== acs-14 (Fatty Acid CoA Synthetase family), Caenorhabditis elegans [Q19339] ==

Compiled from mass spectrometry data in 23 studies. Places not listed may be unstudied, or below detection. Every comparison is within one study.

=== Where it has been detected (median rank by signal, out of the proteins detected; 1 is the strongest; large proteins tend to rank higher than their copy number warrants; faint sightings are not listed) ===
intestine; no. 460 of 2100 (1 study)
whole animal; no. 780 of 5000 (3 studies, 730 to 1100)
larva; no. 640 of 3300 (1 study)
young adult; no. 810 of 5200 (2 studies, 670 to 960)
whole body; no. 830 of 4900 (6 studies, 630 to 1200)
whole organism; no. 930 of 4100 (6 studies, 760 to 1300)
dauer larva; no. 1100 of 3100 (1 study)
gonad; no. 1100 of 2500 (1 study)
L4 larva; no. 940 of 1700 (1 study)
adult worm; no. 1100 of 2100 (1 study)

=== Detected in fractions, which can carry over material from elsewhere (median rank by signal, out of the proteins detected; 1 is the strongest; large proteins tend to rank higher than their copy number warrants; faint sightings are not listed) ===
whole animal, polysomes; no. 660 of 2900 (1 study)
whole animal, insoluble fraction; no. 900 of 3900 (1 study)
whole-animal lysate, soluble fraction; no. 1200 of 4000 (1 study)

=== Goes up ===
whole daf-2(e1370) mutant Caenorhabditis elegans larvae | L3 larvae (exiting dauer) vs dauer larvae | 2.8-fold (n=3)
insoluble fraction of lysate from non-synchronized hsp-17 deletion Caenorhabditis elegans heated at 37 °C | added Sip1 vs no added chaperone | 1.7-fold (n=4)

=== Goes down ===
single whole adult Caenorhabditis elegans worms | adult day 5 vs adult day 1 | 1.5-fold (n=11)
whole adult C. elegans worms | day 5 vs day 1 of adulthood, wild type | 2.3-fold (n=4)
whole adult C. elegans worms | day 15 vs day 1 of adulthood, wild type | 2.3-fold (n=4)
whole adult Caenorhabditis elegans worms fed E. coli HT115 | adult day 12 vs adult day 2, both control RNAi | 3.3-fold (n=5)

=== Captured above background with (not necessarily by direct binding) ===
antiserum co-immunoprecipitations from lysate of mixed-stage Caenorhabditis elegans worms | Sip1 pull-down vs pre-immune serum control, at 37 °C | 4.1-fold (n=3)
antiserum co-immunoprecipitations from lysate of mixed-stage Caenorhabditis elegans worms | Hsp16.2 pull-down vs pre-immune serum control, at 37 °C | 3.9-fold (n=3)

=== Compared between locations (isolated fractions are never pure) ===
Caenorhabditis elegans | gonad vs intestine, single-worm tissue | 5.3-fold lower (n=6)
Caenorhabditis elegans | gonad vs intestine, tissue pooled from five worms | 8.9-fold lower (n=4)
Caenorhabditis elegans | gonad vs intestine | 18-fold lower (n=3)